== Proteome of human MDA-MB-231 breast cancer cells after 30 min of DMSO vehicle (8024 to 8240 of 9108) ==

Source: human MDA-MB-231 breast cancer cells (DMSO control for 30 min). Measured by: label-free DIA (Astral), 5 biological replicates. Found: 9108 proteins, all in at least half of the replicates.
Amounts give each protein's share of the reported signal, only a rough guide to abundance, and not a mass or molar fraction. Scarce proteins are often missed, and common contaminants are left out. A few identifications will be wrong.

symbol	protein_name	abundance (ppm)	seen_in
BMAL1	Basic helix-loop-helix ARNT-like protein 1	1.4	5/5
JADE3	Protein Jade-3	1.4	5/5
THAP11	THAP domain-containing protein 11	1.4	5/5
TIAM1	Rho guanine nucleotide exchange factor TIAM1	1.4	5/5
CGRRF1	Cell growth regulator with RING finger domain protein 1	1.4	5/5
MAMDC2	MAM domain-containing protein 2	1.4	5/5
CEP120	Centrosomal protein of 120 kDa	1.4	5/5
KXD1	KxDL motif-containing protein 1	1.4	5/5
TSPAN13	Tetraspanin-13	1.4	5/5
SEPHS2	Selenide, water dikinase 2	1.4	5/5
ZNF865	Zinc finger protein 865	1.4	5/5
LATS2	Serine/threonine-protein kinase LATS2	1.4	5/5
LTBP1	Latent-transforming growth factor beta-binding protein 1	1.4	5/5
HSPA12A	Heat shock 70 kDa protein 12A	1.4	5/5
HYCC2	Hyccin 2	1.4	5/5
VIL1	Villin-1	1.4	3/5
RUNDC1	RUN domain-containing protein 1	1.4	5/5
PRR3	Proline-rich protein 3	1.4	5/5
CDON	Cell adhesion molecule-related/down-regulated by oncogenes	1.4	5/5
SREBF1	Sterol regulatory element-binding protein 1	1.4	5/5
SLC7A11	Cystine/glutamate transporter	1.4	5/5
LY75	Lymphocyte antigen 75	1.4	5/5
ST6GALNAC4	Alpha-N-acetyl-neuraminyl-2,3-beta-galactosyl-1,3-N-acetyl-galactosaminide alpha-2,6-sialyltransferase	1.4	5/5
AKIP1	A-kinase-interacting protein 1	1.4	5/5
PPDPF	Pancreatic progenitor cell differentiation and proliferation factor	1.4	5/5
SLC49A4	Solute carrier family 49 member 4	1.4	5/5
ITGB1BP1	Integrin beta-1-binding protein 1	1.4	5/5
MAP3K21	Mitogen-activated protein kinase kinase kinase 21	1.4	5/5
JMJD7	Bifunctional peptidase and (3S)-lysyl hydroxylase JMJD7	1.4	5/5
EME1	Structure-specific endonuclease subunit EME1	1.4	5/5
PLCL2	Inactive phospholipase C-like protein 2	1.4	5/5
ABCA1	Phospholipid-transporting ATPase ABCA1	1.4	5/5
CLN8	Protein CLN8	1.4	5/5
NPRL2	GATOR1 complex protein NPRL2	1.4	5/5
MAP3K5	Mitogen-activated protein kinase kinase kinase 5	1.4	5/5
ASXL2	Putative Polycomb group protein ASXL2	1.4	5/5
C4BPB	C4b-binding protein beta chain	1.4	4/5
DUSP6	Dual specificity protein phosphatase 6	1.4	5/5
ADNP2	Activity-dependent neuroprotector homeobox protein 2	1.4	5/5
CSPP1	Centrosome and spindle pole-associated protein 1	1.4	5/5
STYX	Serine/threonine/tyrosine-interacting protein	1.4	5/5
MEX3C	RNA-binding E3 ubiquitin-protein ligase MEX3C	1.3	4/5
ZNF277	Zinc finger protein 277	1.3	5/5
IDUA	Alpha-L-iduronidase	1.3	5/5
SUPT3H	Transcription initiation protein SPT3 homolog	1.3	5/5
FBXO9	F-box only protein 9	1.3	5/5
PCGF1	Polycomb group RING finger protein 1	1.3	5/5
ZBTB14	Zinc finger and BTB domain-containing protein 14	1.3	5/5
STOML1	Stomatin-like protein 1	1.3	5/5
MACIR	Macrophage immunometabolism regulator	1.3	5/5
ZBTB10	Zinc finger and BTB domain-containing protein 10	1.3	4/5
BTBD8	BTB/POZ domain-containing protein 8	1.3	5/5
ZNF100	Zinc finger protein 100	1.3	5/5
ANKRD13D	Ankyrin repeat domain-containing protein 13D	1.3	5/5
BBS4	BBSome complex member BBS4	1.3	4/5
HACD1	Very-long-chain (3R)-3-hydroxyacyl-CoA dehydratase 1	1.3	5/5
CTF1	Cardiotrophin-1	1.3	5/5
RAB38	Ras-related protein Rab-38	1.3	5/5
GALNT11	Polypeptide N-acetylgalactosaminyltransferase 11	1.3	5/5
ZNF672	Zinc finger protein 672	1.3	5/5
GJA1	Gap junction alpha-1 protein	1.3	5/5
VCPKMT	Protein N-lysine methyltransferase METTL21D	1.3	5/5
RAB28	Ras-related protein Rab-28	1.3	5/5
IGF1R	Insulin-like growth factor 1 receptor	1.3	5/5
CCNYL1	Cyclin-Y-like protein 1	1.3	5/5
DNAJB5	DnaJ homolog subfamily B member 5	1.3	5/5
ZDHHC7	Palmitoyltransferase ZDHHC7	1.3	4/5
TRAK2	Trafficking kinesin-binding protein 2	1.3	5/5
EPS8L1	Epidermal growth factor receptor kinase substrate 8-like protein 1	1.3	5/5
DPY19L3	Protein C-mannosyl-transferase DPY19L3	1.3	5/5
FAM20C	Extracellular serine/threonine protein kinase FAM20C	1.3	5/5
ZSCAN29	Zinc finger and SCAN domain-containing protein 29	1.3	5/5
ZNF696	Zinc finger protein 696	1.3	5/5
MYBL2	Myb-related protein B	1.3	5/5
RFXAP	Regulatory factor X-associated protein	1.3	5/5
ITPRIPL2	Inositol 1,4,5-trisphosphate receptor-interacting protein-like 2	1.3	5/5
SLC26A6	Solute carrier family 26 member 6	1.3	5/5
HSP90AA5P	Putative heat shock protein HSP 90-alpha A5	1.3	3/5
LIMD2	LIM domain-containing protein 2	1.3	5/5
MON1A	Vacuolar fusion protein MON1 homolog A	1.3	5/5
DNMT3A	DNA (cytosine-5)-methyltransferase 3A	1.3	5/5
TBC1D14	TBC1 domain family member 14	1.3	5/5
MYO5C	Unconventional myosin-Vc	1.3	5/5
BAZ2B	Bromodomain adjacent to zinc finger domain protein 2B	1.3	5/5
AKR1B10	Aldo-keto reductase family 1 member B10	1.3	5/5
PCBP4	Poly(rC)-binding protein 4	1.3	5/5
ABCA2	ATP-binding cassette sub-family A member 2	1.3	5/5
FBXO46	F-box only protein 46	1.3	5/5
KLHL36	Kelch-like protein 36	1.3	5/5
COL11A1	Collagen alpha-1(XI) chain	1.3	4/5
TGFBR3	Transforming growth factor beta receptor type 3	1.3	5/5
TRAK1	Trafficking kinesin-binding protein 1	1.3	5/5
B3GALNT1	UDP-GalNAc:beta-1,3-N-acetylgalactosaminyltransferase 1	1.3	4/5
IRF6	Interferon regulatory factor 6	1.3	4/5
ADCK5	Uncharacterized aarF domain-containing protein kinase 5	1.3	5/5
NEIL2	Endonuclease 8-like 2	1.3	5/5
GPATCH2L	G patch domain-containing protein 2-like	1.3	5/5
CAMSAP3	Calmodulin-regulated spectrin-associated protein 3	1.3	5/5
ALS2CL	ALS2 C-terminal-like protein	1.3	5/5
TROAP	Tastin	1.3	5/5
ABTB2	Ankyrin repeat and BTB/POZ domain-containing protein 2	1.3	5/5
ZNF608	Zinc finger protein 608	1.3	5/5
RMND5B	E3 ubiquitin-protein transferase RMND5B	1.3	5/5
MDFIC	MyoD family inhibitor domain-containing protein	1.3	5/5
NMRK1	Nicotinamide riboside kinase 1	1.3	5/5
NEDD9	Enhancer of filamentation 1	1.3	5/5
PIGW	Glucosaminyl-phosphatidylinositol-acyltransferase PIGW	1.3	5/5
HIVEP1	Zinc finger protein 40	1.3	5/5
USP53	Ubiquitin carboxyl-terminal hydrolase 53	1.3	5/5
SAMD8	Sphingomyelin synthase-related protein 1	1.3	5/5
FCSK	L-fucose kinase	1.2	5/5
DGKH	Diacylglycerol kinase eta	1.2	5/5
DDIT4	DNA damage-inducible transcript 4 protein	1.2	5/5
SAP30L	Histone deacetylase complex subunit SAP30L	1.2	5/5
MDK	Midkine	1.2	5/5
SPARC	SPARC	1.2	5/5
TNFAIP8L1	Tumor necrosis factor alpha-induced protein 8-like protein 1	1.2	5/5
ANGPTL3	Angiopoietin-related protein 3	1.2	5/5
CADPS2	Calcium-dependent secretion activator 2	1.2	5/5
TAF13	Transcription initiation factor TFIID subunit 13	1.2	5/5
NFATC3	Nuclear factor of activated T-cells, cytoplasmic 3	1.2	5/5
GNG7	Guanine nucleotide-binding protein G(I)/G(S)/G(O) subunit gamma-7	1.2	5/5
MARVELD1	MARVEL domain-containing protein 1	1.2	4/5
ICAM2	Intercellular adhesion molecule 2	1.2	4/5
CRTC3	CREB-regulated transcription coactivator 3	1.2	5/5
SLC16A7	Monocarboxylate transporter 2	1.2	5/5
ADGRL2	Adhesion G protein-coupled receptor L2	1.2	5/5
TRIM8	E3 ubiquitin-protein ligase TRIM8	1.2	5/5
RPUSD1	RNA pseudouridylate synthase domain-containing protein 1	1.2	5/5
GGACT	Gamma-glutamylaminecyclotransferase	1.2	3/5
ALG14	UDP-N-acetylglucosamine transferase subunit ALG14	1.2	5/5
TRDMT1	tRNA (cytosine(38)-C(5))-methyltransferase	1.2	5/5
RECQL4	ATP-dependent DNA helicase Q4	1.2	5/5
SREBF2	Sterol regulatory element-binding protein 2	1.2	5/5
SP110	Sp110 nuclear body protein	1.2	5/5
P3H3	Prolyl 3-hydroxylase 3	1.2	3/5
KLF5	Krueppel-like factor 5	1.2	5/5
MANEAL	Glycoprotein endo-alpha-1,2-mannosidase-like protein	1.2	5/5
SLC23A2	Solute carrier family 23 member 2	1.2	5/5
B3GALNT2	UDP-GalNAc:beta-1,3-N-acetylgalactosaminyltransferase 2	1.2	5/5
SLX4IP	Protein SLX4IP	1.2	5/5
ANXA9	Annexin A9	1.2	3/5
PXMP4	Peroxisomal membrane protein 4	1.2	5/5
RAB3A	Ras-related protein Rab-3A	1.2	5/5
TCEAL8	Transcription elongation factor A protein-like 8	1.2	5/5
FICD	Protein adenylyltransferase FICD	1.2	5/5
SETD1B	Histone-lysine N-methyltransferase SETD1B	1.2	5/5
E2F8	Transcription factor E2F8	1.2	5/5
KDM5B	Lysine-specific demethylase 5B	1.2	5/5
VCF1	Protein VCF1	1.2	5/5
PJA1	E3 ubiquitin-protein ligase Praja-1	1.2	5/5
PWWP3A	PWWP domain-containing DNA repair factor 3A	1.2	5/5
PTPN3	Tyrosine-protein phosphatase non-receptor type 3	1.2	5/5
CENATAC	Centrosomal AT-AC splicing factor	1.2	5/5
SLC66A2	Solute carrier family 66 member 2	1.2	5/5
LRP11	Low-density lipoprotein receptor-related protein 11	1.2	5/5
GEN1	Flap endonuclease GEN homolog 1	1.2	5/5
ALDH1L2	Mitochondrial 10-formyltetrahydrofolate dehydrogenase	1.2	4/5
FIGN	Fidgetin	1.2	4/5
NUDT18	8-oxo-dGDP phosphatase NUDT18	1.2	5/5
CEBPZOS	Protein CEBPZOS	1.2	5/5
PHF21A	PHD finger protein 21A	1.2	5/5
CEP89	Centrosomal protein of 89 kDa	1.2	5/5
YIPF1	Protein YIPF1	1.2	5/5
DIPK1A	Divergent protein kinase domain 1A	1.2	5/5
SLC25A35	Solute carrier family 25 member 35	1.2	5/5
SELENOS	Selenoprotein S	1.2	5/5
EFNB1	Ephrin-B1	1.2	4/5
PIGX	GPI alpha-1,4-mannosyltransferase I, stabilizing subunit	1.2	3/5
ZNF250	Zinc finger protein 250	1.2	4/5
ARMC5	Armadillo repeat-containing protein 5	1.2	5/5
OSER1	Oxidative stress-responsive serine-rich protein 1	1.2	5/5
FLRT2	Leucine-rich repeat transmembrane protein FLRT2	1.2	5/5
SUSD5	Sushi domain-containing protein 5	1.2	5/5
UBALD2	UBA-like domain-containing protein 2	1.2	5/5
NHSL1	NHS-like protein 1	1.1	5/5
ADAT1	tRNA-specific adenosine deaminase 1	1.1	5/5
KAT14	Cysteine-rich protein 2-binding protein	1.1	5/5
ZNF888	Zinc finger protein 888	1.1	4/5
ZNG1F	Zinc-regulated GTPase metalloprotein activator 1F	1.1	3/5
DUS4L	tRNA-dihydrouridine(20a/20b) synthase [NAD(P)+]-like	1.1	5/5
CFB	Complement factor B	1.1	5/5
PITPNM3	Membrane-associated phosphatidylinositol transfer protein 3	1.1	5/5
NDRG2	Protein NDRG2	1.1	5/5
GLYCTK	Glycerate kinase	1.1	3/5
FAM53C	Protein FAM53C	1.1	5/5
DCP1B	mRNA-decapping enzyme 1B	1.1	5/5
NEBL	Nebulette	1.1	5/5
TADA2A	Transcriptional adapter 2-alpha	1.1	5/5
RAB40C	Ras-related protein Rab-40C	1.1	5/5
MPND	MPN domain-containing protein	1.1	5/5
PRICKLE2	Prickle-like protein 2	1.1	5/5
MYC	Myc proto-oncogene protein	1.1	4/5
PHETA2	Sesquipedalian-2	1.1	4/5
ANKRD46	Ankyrin repeat domain-containing protein 46	1.1	5/5
CDIN1	CDAN1-interacting nuclease 1	1.1	5/5
SENP7	Sentrin-specific protease 7	1.1	5/5
ZNF652	Zinc finger protein 652	1.1	5/5
TAF1B	TATA box-binding protein-associated factor RNA polymerase I subunit B	1.1	5/5
ZMAT5	Zinc finger matrin-type protein 5	1.1	5/5
MAPDA	N6-Methyl-AMP deaminase	1.1	5/5
SHANK2	SH3 and multiple ankyrin repeat domains protein 2	1.1	5/5
EXO1	Exonuclease 1	1.1	5/5
PIGQ	Phosphatidylinositol N-acetylglucosaminyltransferase subunit Q	1.1	5/5
MPHOSPH9	M-phase phosphoprotein 9	1.1	5/5
MFSD14B	Hippocampus abundant transcript-like protein 1	1.1	5/5
TOPORS	E3 ubiquitin-protein ligase Topors	1.1	5/5
SYNE1	Nesprin-1	1.1	5/5
METTL6	tRNA N(3)-cytidine methyltransferase METTL6	1.1	4/5
ZFP37	Zinc finger protein 37 homolog	1.1	5/5
TXNDC11	Thioredoxin domain-containing protein 11	1.1	5/5
ABITRAM	Protein Abitram	1.1	5/5
KCTD17	BTB/POZ domain-containing protein KCTD17	1.1	5/5
AMIGO2	Amphoterin-induced protein 2	1.1	5/5
NFKBIL1	NF-kappa-B inhibitor-like protein 1	1.1	5/5
PPP1R16A	Protein phosphatase 1 regulatory subunit 16A	1.1	5/5
PDE2A	cGMP-dependent 3',5'-cyclic phosphodiesterase	1.1	5/5